Title: Saccharomyces cerevisiae CIT2 (Citrate synthase, peroxisomal) [P08679]

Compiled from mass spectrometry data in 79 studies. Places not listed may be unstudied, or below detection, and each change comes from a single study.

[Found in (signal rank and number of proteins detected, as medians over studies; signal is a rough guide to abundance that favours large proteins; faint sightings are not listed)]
meiotic cells | no. 96 of 2600 (1 study)
yeast bread (Triticum aestivum with Saccharomyces cerevisiae) | no. 530 of 1400 (1 study)
colonies | no. 760 of 2500 (1 study)
cultured cells | no. 960 of 3300 (65 studies, middle half 520 to 1400)

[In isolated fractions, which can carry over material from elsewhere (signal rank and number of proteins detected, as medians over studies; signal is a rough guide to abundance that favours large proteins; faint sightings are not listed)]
cultured cells, mitochondria | no. 340 of 3300 (2 studies, 310 to 360)
cultured cells, vacuoles | no. 460 of 2100 (1 study)
cultured cells, crude membranes | no. 790 of 3500 (1 study)
cultured cells, 78,000 g pellet | no. 810 of 2800 (1 study)

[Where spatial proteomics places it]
cytosol | yeast cells

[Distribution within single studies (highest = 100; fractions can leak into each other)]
fractions of cultured cells: crude membranes 100, whole 70, carbonate-washed membranes 34, ER membranes, Rtn1 immunoisolation 16
fractions of cultured cells: 78,000 g pellet 100, 1,000 g pellet 93, 12,000 g pellet 88, 24,000 g pellet 86, down to cytosol 49

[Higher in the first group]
stationary phase vs logarithmic phase, both in YPD medium — Saccharomyces cerevisiae cells — 18x (n=2)
rpn4 deletion vs wild type, both untreated — wild-type Saccharomyces cerevisiae cells grown in SCD medium — 2.2x (n=4)
37 °C for 30 min vs 25 °C — Saccharomyces cerevisiae cultures (total lysate) — 6.8x (n=3)
42 °C for 30 min vs 25 °C — Saccharomyces cerevisiae cultures (total lysate) — 6.4x (n=3)
37 °C for 30 min vs 25 °C — soluble fraction of Saccharomyces cerevisiae cultures — 2.7x (n=6)
42 °C for 30 min vs 25 °C — soluble fraction of Saccharomyces cerevisiae cultures — 2.3x (n=6)
NatA catalytic subunit (naa10) knockout vs wild type, both in synthetic complete medium at 30 °C — BY4741 yeast cells — 1.5x (n=4)
two-compartment scale-down system with glucose gradients vs single well-mixed chemostat — glucose-limited chemostat cultures of Saccharomyces cerevisiae CEN.PK113-7D — 2.2x (n=18)
heat stress 37 °C for 30 min vs 25 °C, both with bortezomib — Saccharomyces cerevisiae cells in culture, treated with bortezomib — 5.9x (n=3)
heat stress 42 °C for 30 min vs 25 °C, both with bortezomib — Saccharomyces cerevisiae cells in culture, treated with bortezomib — 4.4x (n=3)
42 °C for 60 min vs 25 °C, wild type — Saccharomyces cerevisiae cells — 2.5x (n=3)
42 °C for 60 min vs 25 °C, Hsf1-depleted Msn2/4-deleted cells — Saccharomyces cerevisiae cells — 3.9x (n=3)
37 °C for 60 min vs 25 °C, Hsf1-depleted Msn2/4-deleted cells — Saccharomyces cerevisiae cells — 1.9x (n=3)
Hsf1 depletion with Msn2/Msn4 deletion vs wild type, at 37 °C for 60 min — Saccharomyces cerevisiae cells — 6.8x (n=3); this study has 5 more such comparisons
48 h vs 24 h of growth, wild type — Saccharomyces cerevisiae whole-cell lysates from liquid culture — 3x (n=4)
2 h glycerol at 37°C vs glucose, wild type — Saccharomyces cerevisiae BY4741 cells — 3.4x (n=4)
pho81 deletion vs wild type, both under phosphate starvation — Saccharomyces cerevisiae W303-derived yeast cells — 1.8x (n=3)
atg13 pho81 double deletion vs wild type, both under phosphate starvation — Saccharomyces cerevisiae W303-derived yeast cells — 1.9x (n=3)
ethanol vs glucose as carbon source, wild type — Saccharomyces cerevisiae cells — 20x (n=4)
oleate vs glucose as carbon source — whole cells of Saccharomyces cerevisiae strain BY4741 — 16x (n=4)
glucose starvation in SC medium for 20 h vs exponential growth in glucose medium — haploid Saccharomyces cerevisiae cells grown in SCD medium — 2.3x (n=4)

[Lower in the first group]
tunicamycin (4 h) vs untreated — wild-type Saccharomyces cerevisiae cells grown in SCD medium — 1.6x (n=4)
tunicamycin (4 h) vs untreated, in rpn4 deletion cells — wild-type Saccharomyces cerevisiae cells grown in SCD medium — 1.8x (n=4)
nitrogen limitation (C/N 50) vs carbon limitation — Saccharomyces cerevisiae chemostat cultures at dilution rate 0.2 per hour — 1.7x (n=2)
Zeocin vs untreated, in wild-type cells — whole-cell extract of alpha-factor G1-arrested Saccharomyces cerevisiae cells — 1.4x (n=3)
Zeocin vs untreated, in arp8 deletion cells — whole-cell extract of alpha-factor G1-arrested Saccharomyces cerevisiae cells — 1.4x (n=3)
30 min recovery vs YPE growth, wild type — Saccharomyces cerevisiae cells — 2x (n=3)
2 h recovery vs YPE growth, wild type — Saccharomyces cerevisiae cells — 3.3x (n=3)
rrp6 deletion vs wild type, both naive — Saccharomyces cerevisiae BY4741 rrp6 deletion cells vs Saccharomyces cerevisiae BY4741 wild-type cells — 1.6x (n=4)
PMR1 deletion vs wild type — Saccharomyces cerevisiae cells grown on synthetic minimal glucose medium for 24 h — 1.5x (n=3)
PSD1 overexpression import stress vs no stress — whole-cell lysates of W303 yeast expressing V5-Pdr3 — 1.5x (n=3)
antimycin A vs no antimycin A, 20 h glucose starvation — haploid Saccharomyces cerevisiae cells grown in SCD medium — 1.9x (n=4)

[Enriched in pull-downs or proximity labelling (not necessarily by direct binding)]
intermembrane space APEX vs no APEX, wild type — streptavidin pull-downs of biotinylated proteins from isolated mitochondria of Saccharomyces cerevisiae — 3.9x (n=4)

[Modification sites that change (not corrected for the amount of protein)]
S21 phosphorylation (P08679): rapamycin for 1 h vs untreated, in npr1 deletion cells — Saccharomyces cerevisiae cells grown in synthetic dextrose complete medium — 2.8x higher (n=3)
S21 phosphorylation (P08679): nitrogen starvation vs exponential growth, wild type — Saccharomyces cerevisiae wild-type cells grown in synthetic dextrose complete medium — 1.5x lower (n=6)
Y15 phosphorylation (P08679): 8 days of starvation vs exponential growth, both untreated — Saccharomyces cerevisiae cells grown in SD medium — quantified only in day 8 untreated (n=3)